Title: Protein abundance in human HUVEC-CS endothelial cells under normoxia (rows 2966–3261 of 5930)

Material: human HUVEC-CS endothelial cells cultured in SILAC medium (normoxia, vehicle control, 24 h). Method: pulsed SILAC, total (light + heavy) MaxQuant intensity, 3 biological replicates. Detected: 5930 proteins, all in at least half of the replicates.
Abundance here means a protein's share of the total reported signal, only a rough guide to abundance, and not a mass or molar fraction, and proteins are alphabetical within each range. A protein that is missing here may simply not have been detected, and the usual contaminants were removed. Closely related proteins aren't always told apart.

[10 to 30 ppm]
gene	protein
AASS	Alpha-aminoadipic semialdehyde synthase, mitochondrial
ABHD12	Lysophosphatidylserine lipase ABHD12
ACOT13	Acyl-coenzyme A thioesterase 13
ACOX1	Peroxisomal acyl-coenzyme A oxidase 1
ACTR10	Actin-related protein 10
ACY1	Aminoacylase-1
ACYP1	Acylphosphatase-1
ALG1	Chitobiosyldiphosphodolichol beta-mannosyltransferase
APOBEC3C	DNA dC->dU-editing enzyme APOBEC-3C
ARFGEF1	Brefeldin A-inhibited guanine nucleotide-exchange protein 1
ARHGDIB	Rho GDP-dissociation inhibitor 2
ARL2	ADP-ribosylation factor-like protein 2
ARMC10	Armadillo repeat-containing protein 10
ARMT1	Damage-control phosphatase ARMT1
ARRB2	Beta-arrestin-2
ASMTL	Probable bifunctional dTTP/UTP pyrophosphatase/methyltransferase protein
ASRGL1	Isoaspartyl peptidase/L-asparaginase
ATG16L1	Autophagy-related protein 16-1
ATL2	Atlastin-2
ATP13A1	Endoplasmic reticulum transmembrane helix translocase
ATP2B1	Plasma membrane calcium-transporting ATPase 1
ATP6AP1	V-type proton ATPase subunit S1
BCKDHA	2-oxoisovalerate dehydrogenase subunit alpha, mitochondrial
BCKDHB	2-oxoisovalerate dehydrogenase subunit beta, mitochondrial
BIRC5	Baculoviral IAP repeat-containing protein 5
BRD4	Bromodomain-containing protein 4
BUD23	18S rRNA (guanine-N(7))-methyltransferase
C19orf25	UPF0449 protein C19orf25
CD151	CD151 antigen
CDC123	Translation initiation factor eIF2 assembly protein
CDK17	Cyclin-dependent kinase 17
CDK5RAP3	CDK5 regulatory subunit-associated protein 3
CDK9	Cyclin-dependent kinase 9
CEP43	Centrosomal protein 43
CEP55	Centrosomal protein of 55 kDa
CGGBP1	CGG triplet repeat-binding protein 1
CHAF1A	Chromatin assembly factor 1 subunit A
CHAF1B	Chromatin assembly factor 1 subunit B
CHCHD1	Small ribosomal subunit protein mS37
CHD8	Chromodomain-helicase-DNA-binding protein 8
CHMP3	Charged multivesicular body protein 3
CHRAC1	Chromatin accessibility complex protein 1
CHTF18	Chromosome transmission fidelity protein 18 homolog
CIAO1	Probable cytosolic iron-sulfur protein assembly protein CIAO1
CKAP2L	Cytoskeleton-associated protein 2-like
CLPTM1	Putative lipid scramblase CLPTM1
CLSPN	Claspin
CMC2	COX assembly mitochondrial protein 2 homolog
COG4	Conserved oligomeric Golgi complex subunit 4
COL4A2	Collagen alpha-2(IV) chain
COMMD5	COMM domain-containing protein 5
COPS5	COP9 signalosome complex subunit 5
COPS7B	COP9 signalosome complex subunit 7b
COQ9	Ubiquinone biosynthesis protein COQ9, mitochondrial
CRAT	Carnitine O-acetyltransferase
CRYZL1	Quinone oxidoreductase-like protein 1
CSNK1D	Casein kinase I isoform delta
CTSC	Dipeptidyl peptidase 1
CTU2	Cytoplasmic tRNA 2-thiolation protein 2
DAB2	Disabled homolog 2
DCK	Deoxycytidine kinase
DDX28	Probable ATP-dependent RNA helicase DDX28
DERPC	Decreased expression in renal and prostate cancer protein
DGKA	Diacylglycerol kinase alpha
DHRS7B	Dehydrogenase/reductase SDR family member 7B
DLGAP4	Disks large-associated protein 4
DST	Dystonin
ECD	Protein ecdysoneless homolog
EIF1AD	Probable RNA-binding protein EIF1AD
EIF4A2	Eukaryotic initiation factor 4A-II
ELP3	Elongator complex protein 3
EML3	Echinoderm microtubule-associated protein-like 3
EP400	E1A-binding protein p400
ERCC2	General transcription and DNA repair factor IIH helicase subunit XPD
ERGIC2	Endoplasmic reticulum-Golgi intermediate compartment protein 2
ERVK3-1	HCG2043597, isoform CRA_a
EVA1A	Protein eva-1 homolog A
EVPL	Envoplakin
EXOC1	Exocyst complex component 1
EXOC5	Exocyst complex component 5
FAM111B	Serine protease FAM111B
FAM83H	Protein FAM83H
FAM91A1	Protein FAM91A1
FAM98A	Protein FAM98A
FASTKD2	FAST kinase domain-containing protein 2, mitochondrial
FLAD1	FAD synthase
FLYWCH2	FLYWCH family member 2
FN3KRP	Ketosamine-3-kinase
FNTA	Protein farnesyltransferase/geranylgeranyltransferase type-1 subunit alpha
FRG1	Protein FRG1
FTSJ1	tRNA (cytidine(32)/guanosine(34)-2'-O)-methyltransferase
GADD45GIP1	Large ribosomal subunit protein mL64
GALNS	N-acetylgalactosamine-6-sulfatase
GATD3	Glutamine amidotransferase-like class 1 domain-containing protein 3, mitochondrial
GGA2	ADP-ribosylation factor-binding protein GGA2
GINS1	DNA replication complex GINS protein PSF1
GINS2	DNA replication complex GINS protein PSF2
GON7	EKC/KEOPS complex subunit GON7
GOSR1	Golgi SNAP receptor complex member 1
GPT2	Alanine aminotransferase 2
GTF2E2	Transcription initiation factor IIE subunit beta
GTF3C3	General transcription factor 3C polypeptide 3
GTSE1	G2 and S phase-expressed protein 1
HACL1	2-hydroxyacyl-CoA lyase 1
HDHD2	Haloacid dehalogenase-like hydrolase domain-containing protein 2
HECTD3	E3 ubiquitin-protein ligase HECTD3
HIBADH	3-hydroxyisobutyrate dehydrogenase, mitochondrial
HIP1	Huntingtin-interacting protein 1
HMG20A	High mobility group protein 20A
HMGA2	High mobility group protein HMGI-C
HMGN5	High mobility group nucleosome-binding domain-containing protein 5
HSDL1	Inactive hydroxysteroid dehydrogenase-like protein 1
IDH3G	Isocitrate dehydrogenase [NAD] subunit gamma, mitochondrial
IFT25	Intraflagellar transport protein 25 homolog
IMP3	U3 small nucleolar ribonucleoprotein protein IMP3
INTS13	Integrator complex subunit 13
IRGQ	Immunity-related GTPase family Q protein
ISCU	Iron-sulfur cluster assembly enzyme ISCU
IWS1	Protein IWS1 homolog
KCNAB2	Voltage-gated potassium channel subunit beta-2
KDM3B	Lysine-specific demethylase 3B
KEAP1	Kelch-like ECH-associated protein 1
KIF3B	Kinesin-like protein KIF3B
KIFBP	KIF-binding protein
KLC3	Kinesin light chain 3
KPNA1	Importin subunit alpha-5
LAMA5	Laminin subunit alpha-5
LAMC2	Laminin subunit gamma-2
LEO1	RNA polymerase-associated protein LEO1
LPGAT1	Acyl-CoA:lysophosphatidylglycerol acyltransferase 1
LRRN4	Leucine-rich repeat neuronal protein 4
LRSAM1	E3 ubiquitin-protein ligase LRSAM1
LSM7	U6 snRNA-associated Sm-like protein LSm7
LYRM7	Complex III assembly factor LYRM7
MACROD1	ADP-ribose glycohydrolase MACROD1
MAD1L1	Mitotic spindle assembly checkpoint protein MAD1
MAGED1	Melanoma-associated antigen D1
MAGT1	Dolichyl-diphosphooligosaccharide--protein glycosyltransferase subunit MAGT1
MAP7D3	MAP7 domain-containing protein 3
MARCHF5	E3 ubiquitin-protein ligase MARCHF5
MCAT	Malonyl-CoA-acyl carrier protein transacylase, mitochondrial
MED1	Mediator of RNA polymerase II transcription subunit 1
MED15	Mediator of RNA polymerase II transcription subunit 15
MED20	Mediator of RNA polymerase II transcription subunit 20
METTL16	RNA N(6)-adenosine-methyltransferase METTL16
METTL3	N(6)-adenosine-methyltransferase catalytic subunit METTL3
MIX23	Protein MIX23
MRI1	Methylthioribose-1-phosphate isomerase
MRPL17	Large ribosomal subunit protein bL17m
MRPL41	Large ribosomal subunit protein mL41
MRPL57	Large ribosomal subunit protein mL63
MRPS5	Small ribosomal subunit protein uS5m
MRPS6	Small ribosomal subunit protein bS6m
MRRF	Ribosome-recycling factor, mitochondrial
MSH3	DNA mismatch repair protein Msh3
MTR	Methionine synthase
MYADM	Myeloid-associated differentiation marker
MYO10	Unconventional myosin-X
NAA40	N-alpha-acetyltransferase 40
NCBP3	Nuclear cap-binding protein subunit 3
NDUFB1	NADH dehydrogenase [ubiquinone] 1 beta subcomplex subunit 1
NDUFB3	NADH dehydrogenase [ubiquinone] 1 beta subcomplex subunit 3
NDUFB5	NADH dehydrogenase [ubiquinone] 1 beta subcomplex subunit 5, mitochondrial
NEDD1	Protein NEDD1
NEMF	Ribosome quality control complex subunit NEMF
NIBAN1	Protein Niban 1
NME3	Nucleoside diphosphate kinase 3
NOP53	Ribosome biogenesis protein NOP53
NSA2	Ribosome biogenesis protein NSA2 homolog
NT5C3A	Cytosolic 5'-nucleotidase 3A
NUDCD2	NudC domain-containing protein 2
NUP58	Nucleoporin p58/p45
OCRL	Inositol polyphosphate 5-phosphatase OCRL
OGFRL1	Opioid growth factor receptor-like protein 1
OPLAH	5-oxoprolinase
ORC2	Origin recognition complex subunit 2
OSBPL10	Oxysterol-binding protein-related protein 10
OTUD4	OTU domain-containing protein 4
PAK1IP1	p21-activated protein kinase-interacting protein 1
PALLD	Palladin
PCYOX1	Prenylcysteine oxidase 1
PDPR	Pyruvate dehydrogenase phosphatase regulatory subunit, mitochondrial
PEF1	Peflin
PHAX	Phosphorylated adapter RNA export protein
PHLDA2	Pleckstrin homology-like domain family A member 2
PIGU	GPI-anchor transamidase component PIGU
PLBD2	Putative phospholipase B-like 2
PML	Protein PML
POGLUT3	Protein O-glucosyltransferase 3
POLE	DNA polymerase epsilon catalytic subunit A
POLR2G	DNA-directed RNA polymerase II subunit RPB7
POLR2L	DNA-directed RNA polymerases I, II, and III subunit RPABC5
POLRMT	DNA-directed RNA polymerase, mitochondrial
PPCS	Phosphopantothenate--cysteine ligase
PPIP5K2	Inositol hexakisphosphate and diphosphoinositol-pentakisphosphate kinase 2
PPP1R10	Serine/threonine-protein phosphatase 1 regulatory subunit 10
PPP2R5A	Serine/threonine-protein phosphatase 2A 56 kDa regulatory subunit alpha isoform
PPP3R1	Calcineurin subunit B type 1
PPP4R3A	Serine/threonine-protein phosphatase 4 regulatory subunit 3A
PREPL	Prolyl endopeptidase-like
PRKACA	cAMP-dependent protein kinase catalytic subunit alpha
PTMS	Parathymosin
PTPRK	Receptor-type tyrosine-protein phosphatase kappa
PTRH1	Peptidyl-tRNA hydrolase
QDPR	Dihydropteridine reductase
QNG1	Queuosine 5'-phosphate N-glycosylase/hydrolase
QSER1	Glutamine and serine-rich protein 1
RAB32	Ras-related protein Rab-32
RAB34	Ras-related protein Rab-34
RABEP1	Rab GTPase-binding effector protein 1
RABL6	Rab-like protein 6
RAD1	Cell cycle checkpoint protein RAD1
RANBP9	Ran-binding protein 9
RBBP6	E3 ubiquitin-protein ligase RBBP6
RBM12B	RNA-binding protein 12B
RBM34	RNA-binding protein 34
RBM7	RNA binding motif protein 7, isoform CRA_c
RCL1	RNA 3'-terminal phosphate cyclase-like protein
RELB	Transcription factor RelB
RMDN1	Regulator of microtubule dynamics protein 1
RNF181	E3 ubiquitin-protein ligase RNF181
RNGTT	mRNA-capping enzyme
RSF1	Remodeling and spacing factor 1
RSPRY1	RING finger and SPRY domain-containing protein 1
RTF1	RNA polymerase-associated protein RTF1 homolog
SAP18	Histone deacetylase complex subunit SAP18
SAP30BP	SAP30-binding protein
SELENOF	Selenoprotein F
SETD2	Histone-lysine N-methyltransferase SETD2
SIPA1L3	Signal-induced proliferation-associated 1-like protein 3
SKP2	S-phase kinase-associated protein 2
SLC12A4	Solute carrier family 12 member 4
SLC25A20	Mitochondrial carnitine/acylcarnitine carrier protein
SLC39A14	Metal cation symporter ZIP14
SLC7A1	High affinity cationic amino acid transporter 1
SLCO4A1	Solute carrier organic anion transporter family member 4A1
SLK	STE20-like serine/threonine-protein kinase
SMARCA4	SWI/SNF-related matrix-associated actin-dependent regulator of chromatin subfamily A member 4
SMARCD2	SWI/SNF-related matrix-associated actin-dependent regulator of chromatin subfamily D member 2
SMN1	Survival motor neuron protein
SNTB2	Beta-2-syntrophin
SNX4	Sorting nexin-4
SPAG7	Sperm-associated antigen 7
SPATS2	Spermatogenesis-associated serine-rich protein 2
SPC24	Kinetochore protein Spc24
SRGAP2	SLIT-ROBO Rho GTPase-activating protein 2
SRR	Serine racemase
STAM	Signal transducing adapter molecule 1
STAMBP	STAM-binding protein
STRBP	Spermatid perinuclear RNA-binding protein
STRIP1	Striatin-interacting protein 1
STX5	Syntaxin-5
SUGP1	SURP and G-patch domain-containing protein 1
SYNGR2	Synaptogyrin-2
TBCC	Tubulin-specific chaperone C
TFIP11	Tuftelin-interacting protein 11
TGFB1I1	Transforming growth factor beta-1-induced transcript 1 protein
THADA	tRNA (32-2'-O)-methyltransferase regulator THADA
THYN1	Thymocyte nuclear protein 1
TIMM17A	Mitochondrial import inner membrane translocase subunit Tim17-A
TMED5	Transmembrane emp24 domain-containing protein 5
TMEM214	Transmembrane protein 214
TONSL	Tonsoku-like protein
TRIML2	Probable E3 ubiquitin-protein ligase TRIML2
TRIR	Telomerase RNA component interacting RNase
TTI1	TELO2-interacting protein 1 homolog
TTK	Dual specificity protein kinase TTK
TUBGCP3	Gamma-tubulin complex component 3
TXNL4B	Thioredoxin-like protein 4B
UBE2G1	Ubiquitin-conjugating enzyme E2 G1
UBE3A	Ubiquitin-protein ligase E3A
UBFD1	Ubiquitin domain-containing protein UBFD1
UBR7	Putative E3 ubiquitin-protein ligase UBR7
UNC119B	Protein unc-119 homolog B
UPF3B	Regulator of nonsense transcripts 3B
UQCC1	Ubiquinol-cytochrome c reductase complex assembly factor 1
URI1	Unconventional prefoldin RPB5 interactor 1
UTP25	U3 small nucleolar RNA-associated protein 25 homolog
UTP6	U3 small nucleolar RNA-associated protein 6 homolog
VAMP7	Vesicle-associated membrane protein 7
VEZT	Vezatin
VIPAS39	Spermatogenesis-defective protein 39 homolog
VPS16	Vacuolar protein sorting-associated protein 16 homolog
WDR44	WD repeat-containing protein 44
WDR55	WD repeat-containing protein 55
WDR59	GATOR2 complex protein WDR59
WDR81	WD repeat-containing protein 81
WIZ	Protein Wiz
XIAP	E3 ubiquitin-protein ligase XIAP
YTHDC2	3'-5' RNA helicase YTHDC2
ZC3HAV1L	Zinc finger CCCH-type antiviral protein 1-like
ZFP91	E3 ubiquitin-protein ligase ZFP91
ZNF384	Zinc finger protein 384
ZNF592	Zinc finger protein 592
ZNF638	Zinc finger protein 638
ZWINT	Outer kinetochore KNL1 complex subunit ZWINT